## Serine/threonine-protein kinase LMTK2 (Lmtk2), Mus musculus

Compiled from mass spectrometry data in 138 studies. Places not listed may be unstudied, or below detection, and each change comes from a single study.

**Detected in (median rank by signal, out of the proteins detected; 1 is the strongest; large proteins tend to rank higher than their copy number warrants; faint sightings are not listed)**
* MIN6 cells | rank 160 of 8300 (1 study)
* lung adenocarcinoma cells | rank 1300 of 5500 (1 study)
* colon epithelial cells | rank 2200 of 6800 (3 studies, 1800 to 3100)
* prefrontal cortex | rank 2200 of 6200 (3 studies, 2100 to 3400)
* cerebral cortex | rank 2700 of 6700 (8 studies, middle half 2400 to 3000)
* striatum | rank 3000 of 7800 (3 studies, 2300 to 4800)
* colon epithelium (Mus musculus with Citrobacter rodentium) | rank 2700 of 6300 (1 study)
* round spermatids | rank 3000 of 7000 (1 study)
* bone marrow neutrophils | rank 2300 of 4000 (3 studies, 2000 to 2400)
* cortical neurons | rank 3200 of 7300 (2 studies, 2300 to 4100)
* kidney tubules | rank 3000 of 6100 (2 studies, 2500 to 3500)
* thalamus | rank 3700 of 8800 (1 study)
* spermatocytes | rank 3300 of 7000 (1 study)
* primary neurons | rank 3800 of 9200 (1 study)
* hippocampus | rank 3400 of 7300 (5 studies, 2500 to 4400)
* jejunum | rank 3500 of 7600 (2 studies, 2900 to 4200)
* pancreatic islets | rank 3800 of 8500 (2 studies, 3600 to 3900)
* Neuro-2a cells | rank 3500 of 7200 (2 studies, 2600 to 4500)
* cortical neurons (Mus musculus with West Nile virus) | rank 3100 of 4800 (1 study)
* MutuDC cells | rank 3600 of 6400 (1 study)
* femur | rank 3500 of 6200 (1 study)
* kidney | rank 3700 of 6600 (10 studies, middle half 2800 to 3800)
* brain | rank 3500 of 6000 (22 studies, middle half 2800 to 4100)
* MH22a cells | rank 3600 of 6300 (1 study)
* intestinal epithelial cells | rank 3900 of 7300 (1 study)
* Ba/F3 cells | rank 3200 of 4900 (1 study)
* glomeruli | rank 4500 of 9700 (1 study)
* CD8+ T cells | rank 4100 of 7700 (1 study)
* lung | rank 3700 of 6300 (7 studies, 1800 to 5000)
* pancreatic cancer cells | rank 4000 of 7100 (1 study)
* heart | rank 3500 of 5500 (3 studies, 3300 to 4100)
* testis | rank 4400 of 8400 (3 studies, 4300 to 5900)
* spermatogonia | rank 4100 of 7300 (1 study)
* kidney glomerulus | rank 4600 of 8800 (1 study)
* small intestine | rank 4100 of 6900 (1 study)
* hippocampal neurons | rank 4400 of 8000 (1 study)
* embryonic stem cells | rank 4100 of 6800 (9 studies, middle half 3200 to 4300)
* pelvis | rank 3900 of 6100 (1 study)
* brown adipose tissue | rank 4200 of 6600 (2 studies, 3000 to 5400)
* hypothalamus | rank 4100 of 6000 (1 study)
* blood myeloid cells | rank 4100 of 6000 (1 study)
* spinal cord | rank 4500 of 6900 (1 study)
* forearm bone | rank 4300 of 6400 (1 study)
* ML-1 cells | rank 4600 of 7000 (1 study)
* intestine | rank 4800 of 7600 (3 studies, 2300 to 5200)
* B cells | rank 4800 of 7500 (1 study)
* retina | rank 4800 of 7500 (2 studies, 4600 to 5100)
* NIH-3T3 cells | rank 4600 of 6800 (1 study)
* hepatoma cells | rank 5400 of 8600 (1 study)
* stomach | rank 5200 of 7700 (1 study)
* subcutaneous adipose tissue | rank 5700 of 8700 (1 study)
* spinal cord macrophages | rank 5700 of 8400 (1 study)
* visceral adipose tissue | rank 6000 of 8700 (1 study)

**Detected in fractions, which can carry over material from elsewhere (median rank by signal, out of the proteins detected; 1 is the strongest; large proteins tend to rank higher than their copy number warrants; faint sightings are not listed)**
* cerebral cortex, synaptosomes | rank 890 of 8100 (1 study)
* cerebral cortex, cytosol | rank 1200 of 8200 (1 study)
* hippocampus, synaptosomes | rank 1300 of 8100 (1 study)
* brain, membranes | rank 1000 of 4300 (2 studies, 940 to 1100)
* hippocampus, cytosol | rank 1500 of 7800 (1 study)
* cerebral cortex, synaptoneurosomes | rank 2100 of 8600 (1 study)

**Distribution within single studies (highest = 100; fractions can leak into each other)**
* kidney 100, brain 57, liver 50
* cerebral cortex 100, hippocampus 62, cerebellum 50
* kidney 100, brain 96, liver 57

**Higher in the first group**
* TLR9 ligand added vs none, in wild-type B cells stimulated with anti-IgM and anti-CD40 — splenic CD23+ B cells from mice, purified and stimulated in vitro — 1.4× (n=4)
* TLR9 ligand added vs none, in Rock1 knockout B cells stimulated with anti-IgM and anti-CD40 — splenic CD23+ B cells from mice, purified and stimulated in vitro — 1.5× (n=4)
* day 4 neutrophils vs day 0 progenitors, control cells — neutrophils differentiated from mouse Hoxb8 cells for 4 days vs mouse Hoxb8 cell-derived progenitors, before differentiation — quantified only in d4 control (n=3)
* differentiated enterocyte-like state (Wnt inhibition with IWP-2) vs crypt-like state (Wnt stimulation with CHIR99021) — mini-gut organoids grown from mouse Lgr5+ intestinal stem cells in Matrigel — 5.6× (n=3)
* differentiated (Wnt inhibition, IWP-2) vs crypt-like (Wnt stimulation, CHIR99021) — mini-gut organoids grown in Matrigel from mouse Lgr5+ intestinal stem cells — 5.7× (n=3)
* 4 weeks vs 1 week of age — kidney of C57BL/6J mice — 1.7× (n=10)
* osmotic stress (sucrose 450 mosm/L, 24 h) vs control medium, both mock transfected — mouse embryonic fibroblast (MEF) cells — quantified only in mock osmotic (n=5)
* osmotic stress (sucrose 450 mosm/L, 24 h) vs control medium, both Bpgm knockdown — mouse embryonic fibroblast (MEF) cells — quantified only in siBPGM osmotic (n=5)
* IFN-γ activation vs resting — phagosomes isolated from RAW264.7 mouse macrophages — quantified only in IFN-γ (n=3)
* early diplotene vs late pachytene spermatocytes — sorted male germ cells from mouse testis — 1.6× (n=3)

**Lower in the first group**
* Compound 27 Elovl1 inhibitor (5 days) vs vehicle — cytoplasmic fraction of bone marrow cells from INR leukemic mice co-cultured with bone marrow endothelial cells — 1.6× (n=3)
* NMDA-induced chemical LTD vs untreated — primary cortical neurons cultured from E16.5 C57BL/6 mouse embryos — 1.5× (n=4)
* 200 nM halofuginone (5 h) vs untreated, in eIF2α S/S cells — mouse embryonic fibroblasts with wild-type eIF2α (S/S) — 1.4× (n=2)
* 72 h of epiblast-like cell induction vs untreated — mouse embryonic stem cells (E14TG2a) differentiated towards epiblast-like cells — 2× (n=4)
* 72 h vs 0 h — mouse embryonic stem cell-derived gastruloids — 2× (n=3)
* 96 h vs 0 h — mouse embryonic stem cell-derived gastruloids — 2.2× (n=3)
* 120 h vs 0 h — mouse embryonic stem cell-derived gastruloids — quantified only in 0 h (n=3)
* Kdm5b knockout pool vs wild type — immortalized adult-derived mouse microglial (IMG) cells — 1.9× (n=3)
* 32 °C vs 37 °C, both in 350 mOsm/l medium — quiescent primary lung fibroblasts from mice, grown to confluence in culture — 1.3× (n=2)
* Ndufs4 knockout vs non-targeting control — allograft tumors of mouse melanoma cells grown in C57BL/6 mice — 1.6× (n=4)
* tirapazamine-resistant subline (kept in 5 µM tirapazamine) vs parental line — mouse MH22a hepatoma cells — 1.4× (n=3)
* cerulein-induced acute pancreatitis vs sham — pancreas of mice — 1.5× (n=6)
* 24 h 2D culture of primary hepatocytes vs whole liver — primary hepatocytes isolated from liver of adult male C57BL/6NTac mice and 2D-cultured vs liver of adult male C57BL/6NTac mice — quantified only in Liver (n=8)
* Pkp2 conditional knockout vs control — right ventricle of mice — 1.4× (n=5)
* round spermatids vs late diplotene spermatocytes — sorted male germ cells from mouse testis — 1.5× (n=3)

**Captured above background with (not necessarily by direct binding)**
* PSD95 turboID vs no turboID — streptavidin pull-downs of biotinylated proteins from mouse cortical neurons — 2.6× (n=2)
* microcystin-LR beads vs empty beads, double knockout cells — microcystin-LR bead pull-downs from mouse embryonic fibroblasts — 5.1× (n=3)
* PSD-targeted TurboID vs no TurboID — streptavidin pull-downs from somatosensory cortex of Tlx3-Cre mice (layer 5 IT neurons) — quantified only in Tlx3 PSD (n=2)
* PP1γ antibody pull-down vs IgG control — anti-PP1γ immunoprecipitation from testis of adult C57BL/6 mice — quantified only in PP1γ IP (n=3)

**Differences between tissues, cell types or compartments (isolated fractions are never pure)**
* kidney vs brain — Mus musculus — 1.7× higher (n=2)
* kidney vs liver, ZT4 — Mus musculus nuclear extract — 4.6× higher (n=3)
* kidney vs liver, ZT7 — Mus musculus nuclear extract — 4.7× higher (n=3)
* kidney vs liver, ZT10 — Mus musculus nuclear extract — 2.7× higher (n=3)
* liver vs brain — Mus musculus — 1.7× lower (n=2)
* lung vs liver, ZT7 — Mus musculus nuclear extract — 3.9× higher (n=3)
* lung vs liver, ZT10 — Mus musculus nuclear extract — 3× higher (n=3)

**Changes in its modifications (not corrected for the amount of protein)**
* S1076 phosphorylation (Q3TYD6): 72 h of epiblast-like cell induction vs untreated — mouse embryonic stem cells (E14TG2a) differentiated towards epiblast-like cells — 2.6× lower (n=4)
* S1080 phosphorylation (Q3TYD6): 72 h of epiblast-like cell induction vs untreated — mouse embryonic stem cells (E14TG2a) differentiated towards epiblast-like cells — 2.5× lower (n=4)
* S1276 and/or S1277 and/or S1279 phosphorylation (Q3TYD6): ruxolitinib and EPO vs EPO alone, wild-type JAK2 — mouse Ba/F3 pro-B cells expressing JAK2 — 2.6× higher (n=4)
* S1359 phosphorylation (Q3TYD6): EPO vs untreated, wild-type JAK2 — mouse Ba/F3 pro-B cells expressing JAK2 — 3.2× higher (n=4)
* S1359 phosphorylation (Q3TYD6): ruxolitinib and EPO vs EPO alone, wild-type JAK2 — mouse Ba/F3 pro-B cells expressing JAK2 — 2.4× lower (n=4)
* S1366 phosphorylation (Q3TYD6): ruxolitinib and EPO vs EPO alone, wild-type JAK2 — mouse Ba/F3 pro-B cells expressing JAK2 — 1.7× lower (n=4)
* S1366 phosphorylation (Q3TYD6): Ybx1 shRNA knockdown vs non-targeting shRNA — mouse Ba/F3 pro-B cells expressing JAK2 V617F — 2.1× higher (n=4)
* S1418 phosphorylation (Q3TYD6): Fgfr2 lacking exon 18 fused to Bicc1 vs full-length Fgfr2 fused to Bicc1 — mouse NMuMG mammary epithelial cells stably expressing the indicated construct — 1.6× higher (n=3)
* S603 phosphorylation (Q3TYD6): high KCl (56 mM, 5 min) vs low KCl (5.6 mM, 5 min) — cultured hippocampal neurons from mouse embryos (DIV21) — 1.9× lower (n=4)
* S611 phosphorylation (Q3TYD6): 5 min of epiblast-like cell induction vs untreated — mouse embryonic stem cells (E14TG2a) differentiated towards epiblast-like cells — 6× higher (n=4)
* S611 phosphorylation (Q3TYD6): 30 min of epiblast-like cell induction vs untreated — mouse embryonic stem cells (E14TG2a) differentiated towards epiblast-like cells — 7.1× higher (n=4)
* S611 phosphorylation (Q3TYD6): 1 h of epiblast-like cell induction vs untreated — mouse embryonic stem cells (E14TG2a) differentiated towards epiblast-like cells — 6.8× higher (n=4)
* S611 phosphorylation (Q3TYD6): 6 h of epiblast-like cell induction vs untreated — mouse embryonic stem cells (E14TG2a) differentiated towards epiblast-like cells — 3.7× higher (n=4)
* S611 phosphorylation (Q3TYD6): 24 h of epiblast-like cell induction vs untreated — mouse embryonic stem cells (E14TG2a) differentiated towards epiblast-like cells — 4.4× higher (n=4)
* S611 phosphorylation (Q3TYD6): TrkC D240A;D242A knock-in vs wild type — hippocampus of 4-week-old mice — 1.4× higher (n=4)
* S611 and/or S615 phosphorylation (Q3TYD6): MEK inhibitor vs DMSO — mouse Ba/F3 pro-B cells expressing JAK2 V617F — 2.6× lower (n=4)
* S611 and/or S615 phosphorylation (Q3TYD6): Ybx1 shRNA knockdown vs non-targeting shRNA — mouse Ba/F3 pro-B cells expressing JAK2 V617F — 1.7× higher (n=4)
* S611+S615 phosphorylation (Q3TYD6): TrkC D240A;D242A knock-in vs wild type — hippocampus of 4-week-old mice — 1.5× higher (n=4)
* S615 phosphorylation (Q3TYD6): 5 min of epiblast-like cell induction vs untreated — mouse embryonic stem cells (E14TG2a) differentiated towards epiblast-like cells — 6.2× higher (n=4)
* S615 phosphorylation (Q3TYD6): 30 min of epiblast-like cell induction vs untreated — mouse embryonic stem cells (E14TG2a) differentiated towards epiblast-like cells — 6.9× higher (n=4)
* S615 phosphorylation (Q3TYD6): 1 h of epiblast-like cell induction vs untreated — mouse embryonic stem cells (E14TG2a) differentiated towards epiblast-like cells — 6.7× higher (n=4)
* S615 phosphorylation (Q3TYD6): 6 h of epiblast-like cell induction vs untreated — mouse embryonic stem cells (E14TG2a) differentiated towards epiblast-like cells — 3.6× higher (n=4)
* S615 phosphorylation (Q3TYD6): 24 h of epiblast-like cell induction vs untreated — mouse embryonic stem cells (E14TG2a) differentiated towards epiblast-like cells — 4.6× higher (n=4)
* S742 phosphorylation (Q3TYD6): 4OHT induction of cRAF-ErT2 (2 h) vs non-induced, both with DMSO — Erk1-knockout, Erk2-null mouse embryonic stem cells expressing analogue-sensitive Erk2 Q103A and inducible cRAF-ErT2 — 1.8× higher (n=3)
* S742 phosphorylation (Q3TYD6): high KCl (56 mM, 5 min) vs low KCl (5.6 mM, 5 min) — cultured hippocampal neurons from mouse embryos (DIV21) — 1.4× lower (n=4)
* S747 and/or S750 phosphorylation (Q3TYD6): 1 h of epiblast-like cell induction vs untreated — mouse embryonic stem cells (E14TG2a) differentiated towards epiblast-like cells — 6.3× higher (n=4)
* S781 phosphorylation (Q3TYD6): TNF vs untreated, both insulin-stimulated — mouse 3T3-L1 adipocytes differentiated in culture — 2.9× lower (n=4)
* S781 phosphorylation (Q3TYD6): quizartinib (24 h) vs untreated — mouse Ba/F3 cells expressing FLT3-ITD with the insertion in the juxtamembrane domain — 3.7× lower (n=4)
* S781 phosphorylation (Q3TYD6): 4OHT induction of cRAF-ErT2 (2 h) vs non-induced, both with DMSO — Erk1-knockout, Erk2-null mouse embryonic stem cells expressing analogue-sensitive Erk2 Q103A and inducible cRAF-ErT2 — 2.8× higher (n=3)
* S781 phosphorylation (Q3TYD6): 1-NM-PP1 vs DMSO pretreatment, both with 4OHT induction — Erk1-knockout, Erk2-null mouse embryonic stem cells expressing analogue-sensitive Erk2 Q103A and inducible cRAF-ErT2 — 2.1× lower (n=3)
* S781 phosphorylation (Q3TYD6): compound 258 (30 min) vs vehicle (30 min) — muscle bundles of mice — 3.5× higher (n=5)
* S784 phosphorylation (Q3TYD6): quizartinib (24 h) vs untreated — mouse Ba/F3 cells expressing FLT3-ITD with the insertion in the juxtamembrane domain — 3.3× lower (n=4)
* S784 and/or S797 phosphorylation (Q3TYD6): high KCl (56 mM, 5 min) vs low KCl (5.6 mM, 5 min) — cultured hippocampal neurons from mouse embryos (DIV21) — 2× lower (n=4)
* S788 phosphorylation (Q3TYD6): 4OHT induction of cRAF-ErT2 (2 h) vs non-induced, both with DMSO — Erk1-knockout, Erk2-null mouse embryonic stem cells expressing analogue-sensitive Erk2 Q103A and inducible cRAF-ErT2 — 3.8× higher (n=3)
* S788 phosphorylation (Q3TYD6): 1-NM-PP1 vs DMSO pretreatment, both with 4OHT induction — Erk1-knockout, Erk2-null mouse embryonic stem cells expressing analogue-sensitive Erk2 Q103A and inducible cRAF-ErT2 — 2.9× lower (n=3)
* S797 phosphorylation (Q3TYD6): Ybx1 shRNA knockdown vs non-targeting shRNA — mouse Ba/F3 pro-B cells expressing JAK2 V617F — 2.1× higher (n=4)
* S797 phosphorylation (Q3TYD6): P301S (PS19) tauopathy model vs wild type — brain (anterior left hemisphere) of mice — 1.6× lower (n=4)
* S797 phosphorylation (Q3TYD6): TrkC D240A;D242A knock-in vs wild type — cortex of 4-6 week-old mice — 1.6× lower (n=4)
* T986 phosphorylation (Q3TYD6): etoposide (0.5 µM, 4 h) vs untreated — mouse embryonic stem cells grown in SILAC medium — 10× higher (n=2)
* Y550 phosphotyrosine (Q3TYD6): Fgfr2 lacking exon 18 vs full-length Fgfr2 — mouse NMuMG mammary epithelial cells stably expressing the indicated construct — 4.3× higher (n=3)
* Y551 phosphotyrosine (Q3TYD6): Fgfr2 lacking exon 18 vs full-length Fgfr2 — mouse NMuMG mammary epithelial cells stably expressing the indicated construct — 5.1× higher (n=3)